**ARG1 Arginase-1, Homo sapiens [P05089] (entries 1 to 167 of 334)**

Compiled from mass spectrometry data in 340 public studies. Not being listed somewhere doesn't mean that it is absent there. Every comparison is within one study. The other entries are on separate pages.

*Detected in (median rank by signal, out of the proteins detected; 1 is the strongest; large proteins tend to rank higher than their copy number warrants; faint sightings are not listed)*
- bile: rank 16 of 2000 (2 studies, 12 to 20)
- primary hepatocytes: rank 30 of 4900 (3 studies, 23 to 47)
- hepatocyte spheroids: rank 40 of 3200 (3 studies, 24 to 68)
- hepatocytes: rank 43 of 3500 (7 studies, 20 to 160)
- skin epidermis: rank 12 of 240 (1 study)
- stratum corneum: rank 34 of 1800 (2 studies, 23 to 45)
- liver: rank 56 of 4700 (21 studies, middle half 51 to 97)
- alveoli: rank 40 of 1400 (1 study)
- sweat: rank 32 of 920 (2 studies, 30 to 35)
- naive B cells: rank 63 of 1800 (1 study)
- small airway: rank 82 of 2600 (1 study)
- epithelium overlying fibroblastic foci: rank 97 of 2500 (1 study)
- epidermis: rank 62 of 820 (4 studies, 32 to 1600)
- liver spheroids: rank 140 of 3700 (2 studies, 110 to 160)
- gastric tumor stroma: rank 98 of 1500 (1 study)
- fingerprint skin: rank 20 of 57 (1 study)
- honeycomb cyst airway: rank 160 of 3500 (1 study)
- epiretinal membrane: rank 110 of 1200 (1 study)
- neutrophils: rank 180 of 2900 (5 studies, 150 to 230)
- blood neutrophils: rank 210 of 3500 (10 studies, middle half 170 to 300)
- arterial media: rank 93 of 670 (1 study)
- tubulointerstitium: rank 130 of 1300 (1 study)
- gastric tumor tissue: rank 150 of 1500 (1 study)
- maternal-fetal contact region: rank 160 of 1200 (1 study)
- sputum: rank 190 of 1600 (2 studies, 120 to 260)
- Purkinje cells: rank 290 of 3400 (1 study)
- white blood cells: rank 240 of 2100 (2 studies, 140 to 360)
- wound fluid: rank 150 of 750 (1 study)
- low-density neutrophils: rank 320 of 3200 (1 study)
- exocrine pancreas parenchyma: rank 280 of 2500 (1 study)
- metastatic pancreatic ductal adenocarcinoma tumor: rank 520 of 7000 (1 study)
- pancreatic stroma: rank 280 of 2000 (1 study)
- embryo: rank 220 of 1200 (1 study)
- epidermis of skin equivalent: rank 430 of 3700 (1 study)
- gingival crevicular fluid (Homo sapiens with microbial community): rank 400 of 2500 (1 study)
- kidney cortex: rank 250 of 960 (1 study)
- liver microtissues: rank 300 of 1300 (1 study)
- aqueous humor: rank 280 of 1100 (3 studies, 270 to 490)
- cerebral arteries: rank 190 of 430 (1 study)
- fibroblastic foci: rank 420 of 2000 (2 studies, 410 to 430)
- skin dermal-epidermal junction: rank 290 of 920 (1 study)
- red blood cells: rank 240 of 620 (6 studies, 44 to 320)
- brain capillary: rank 190 of 390 (1 study)
- skin: rank 420 of 1800 (14 studies, middle half 240 to 670)
- pelvis: rank 740 of 5400 (1 study)
- gastric tumor tissue immune cells: rank 410 of 1600 (1 study)
- saliva: rank 280 of 770 (11 studies, middle half 200 to 400)
- vertebra: rank 790 of 5700 (1 study)
- B cells: rank 460 of 2000 (1 study)
- CHP-212 cells: rank 460 of 1900 (1 study)
- thrombus: rank 450 of 1800 (2 studies, 420 to 490)
- brain parenchyma: rank 260 of 570 (1 study)
- liver metastasis: rank 920 of 7000 (1 study)
- reticulocytes: rank 380 of 1200 (1 study)
- kidney tubules: rank 780 of 5000 (1 study)
- drain fluid: rank 440 of 1500 (1 study)
- gingival crevicular fluid: rank 340 of 880 (1 study)
- cerebral cortex: rank 890 of 5600 (3 studies, 400 to 2600)
- bone marrow reticulocytes: rank 490 of 1700 (1 study)
- ventricular zone: rank 620 of 2600 (1 study)
- glomerulus: rank 480 of 1400 (5 studies, 93 to 1200)
- uterine fluid: rank 620 of 2400 (1 study)
- melanoma: rank 1000 of 6100 (2 studies, 690 to 1300)
- thoracic aorta: rank 1100 of 6800 (1 study)
- skeletal muscle fibers: rank 620 of 2100 (6 studies, 210 to 990)
- blood: rank 650 of 2200 (2 studies, 180 to 1100)
- glomeruli: rank 560 of 1600 (3 studies, 450 to 1500)
- surgical drain fluid: rank 580 of 1700 (1 study)
- blood serum: rank 390 of 770 (2 studies, 140 to 630)
- carotid atherosclerotic plaque: rank 940 of 4400 (1 study)
- dental plaque (microbial community with Homo sapiens): rank 710 of 2500 (1 study)
- soleus muscle: rank 980 of 4700 (2 studies, 680 to 1300)
- skin organoid epidermis: rank 1200 of 7100 (1 study)
- pancreatic duct-like organoids: rank 940 of 4200 (1 study)
- vertebra bone marrow: rank 1100 of 5400 (1 study)
- mature scar: rank 550 of 1400 (1 study)
- bronchoalveolar lavage fluid: rank 660 of 2000 (3 studies, 590 to 1400)
- pelvis bone marrow: rank 1100 of 5500 (1 study)
- breast tumor: rank 870 of 3200 (3 studies, 450 to 1800)
- infected red blood cells (Plasmodium falciparum with Homo sapiens): rank 690 of 1900 (1 study)
- bronchoalveolar lavage fluid (Homo sapiens with Severe acute respiratory syndrome coronavirus 2): rank 440 of 720 (1 study)
- mural thrombus: rank 680 of 1700 (1 study)
- neuroblastoma cells: rank 480 of 800 (1 study)
- skull bone marrow: rank 1200 of 4300 (1 study)
- municipal wastewater influent (microbial community with Homo sapiens): rank 1700 of 9000 (1 study)
- white matter: rank 910 of 2600 (1 study)
- skull: rank 1200 of 4200 (2 studies, 1000 to 1300)
- leukocytes: rank 540 of 880 (1 study)
- intermediate monocytes: rank 1200 of 4100 (1 study)
- vertebral bone marrow: rank 510 of 760 (1 study)
- transplanted colon organoids: rank 1300 of 4700 (1 study)
- head and neck squamous cell carcinoma tumor: rank 1800 of 9200 (1 study)
- colon: rank 1300 of 4800 (3 studies, 1300 to 1600)
- lung alveoli: rank 780 of 1700 (1 study)
- urine: rank 900 of 2100 (4 studies, 620 to 1400)
- organotypic epidermis: rank 1600 of 6700 (1 study)
- type 1 skeletal muscle fibers: rank 870 of 1900 (1 study)
- tear fluid: rank 1100 of 2700 (6 studies, 64 to 1800)
- saliva (microbial community with Homo sapiens): rank 730 of 1200 (2 studies, 530 to 930)
- HepaRG cells: rank 980 of 2200 (2 studies, 910 to 1000)
- dermal interstitial fluid: rank 770 of 1300 (1 study)
- Huh7 cells (Homo sapiens with MERS coronavirus): rank 1800 of 6900 (1 study)
- tear fluid and conjunctival cells: rank 730 of 1100 (1 study)
- nasal secretions: rank 850 of 1400 (1 study)
- skeletal muscle: rank 1500 of 4200 (3 studies, 1300 to 2800)
- pancreatic tumor stroma: rank 1100 of 1900 (1 study)
- Calu-3 cells (Homo sapiens with Severe acute respiratory syndrome coronavirus 2): rank 2100 of 7400 (1 study)
- type 2 skeletal muscle fibers: rank 1100 of 1900 (1 study)
- anterior lens capsule: rank 1900 of 5500 (1 study)
- cortical plate: rank 1300 of 2600 (1 study)
- outer annulus fibrosus: rank 1000 of 1500 (1 study)
- colon goblet cells: rank 2200 of 6800 (1 study)
- SUIT-2.028 cells: rank 1100 of 1700 (1 study)
- bile duct: rank 1900 of 4600 (1 study)
- meninges: rank 1500 of 3100 (1 study)
- substantia nigra: rank 2000 of 5200 (1 study)
- Huh7 cells (Homo sapiens with SARS coronavirus): rank 2200 of 6500 (1 study)
- amniotic fluid: rank 1200 of 1800 (1 study)
- spleen: rank 1600 of 3200 (1 study)
- cardiac microtissues: rank 1600 of 2800 (1 study)
- myocardium: rank 1600 of 2800 (1 study)
- WI-38 cells: rank 1500 of 2500 (1 study)
- cardiac fibroblasts: rank 1900 of 3900 (1 study)
- melanoma tumor: rank 1600 of 2700 (1 study)
- U1 cells (Homo sapiens with Human immunodeficiency virus 1): rank 2400 of 6400 (1 study)
- low-grade serous ovarian carcinoma cell lines: rank 2300 of 5500 (1 study)
- peripheral blood mononuclear cells: rank 2100 of 4300 (2 studies, 760 to 3400)
- anus: rank 1600 of 2600 (1 study)
- pancreatic tumor epithelium: rank 1800 of 3200 (1 study)
- Huh7 cells: rank 2800 of 7900 (4 studies, 1400 to 6700)
- trigeminal ganglion: rank 1500 of 2300 (1 study)
- iPSC-derived endothelial cells: rank 2700 of 6700 (1 study)
- sperm: rank 2300 of 5000 (3 studies, 1700 to 2500)
- subcutaneous adipose tissue: rank 2300 of 4800 (2 studies, 1600 to 3000)
- pancreas: rank 2600 of 6300 (2 studies, 2600 to 2700)
- germinal vesicle oocytes: rank 2600 of 6000 (1 study)
- LGG275 astrocytoma cells: rank 2400 of 5300 (1 study)
- Huh7 cells (Homo sapiens with Severe acute respiratory syndrome coronavirus 2): rank 2900 of 7600 (1 study)
- mitral valve: rank 1800 of 3000 (1 study)
- pheochromocytoma cells: rank 2100 of 3600 (1 study)
- heart: rank 2200 of 4200 (3 studies, 260 to 2400)
- breast: rank 2900 of 7300 (1 study)
- lung: rank 3300 of 8800 (3 studies, 3200 to 3600)
- CD4+CCR6+ T cells: rank 2500 of 5000 (1 study)
- blood platelets: rank 1900 of 3000 (2 studies, 1100 to 2800)
- exocrine pancreas: rank 3000 of 6700 (1 study)
- pericytes (Homo sapiens with Human immunodeficiency virus 1 with Severe acute respiratory syndrome coronavirus 2): rank 3000 of 6500 (1 study)
- cardiac organoids: rank 3000 of 6600 (1 study)
- astrocytes (Homo sapiens with Human immunodeficiency virus 1 with Severe acute respiratory syndrome coronavirus 2): rank 2700 of 5600 (1 study)
- A431 cells: rank 2500 of 4400 (1 study)
- bone marrow plasma cells: rank 2700 of 4900 (2 studies, 1800 to 3600)
- LS1034 cells: rank 3400 of 7900 (1 study)
- pericytes: rank 3100 of 6500 (1 study)
- U251 cells: rank 2300 of 3600 (1 study)
- KM12SM cells: rank 3300 of 6700 (1 study)
- astrocytes (Homo sapiens with Severe acute respiratory syndrome coronavirus 2): rank 3000 of 5600 (1 study)
- IMR-90 cells: rank 3600 of 7500 (1 study)
- pancreatic neuroendocrine neoplasm: rank 3500 of 7000 (1 study)
- esophagus: rank 3200 of 5900 (2 studies, 2900 to 3600)
- Caco-2 cells (Homo sapiens with Severe acute respiratory syndrome coronavirus 2): rank 3600 of 7400 (1 study)
- Huh7 xenograft tumor (Homo sapiens with Mus musculus): rank 2800 of 4400 (1 study)
- pericytes (Homo sapiens with Severe acute respiratory syndrome coronavirus 2): rank 3500 of 6500 (1 study)
- peripheral blood AML blasts: rank 3200 of 5500 (1 study)
- 293T cells: rank 3800 of 7600 (1 study)
- astrocytes: rank 3400 of 5600 (1 study)
- 293T cells (Homo sapiens with Severe acute respiratory syndrome coronavirus 2): rank 4000 of 7600 (1 study)
- pleura: rank 3400 of 5500 (1 study)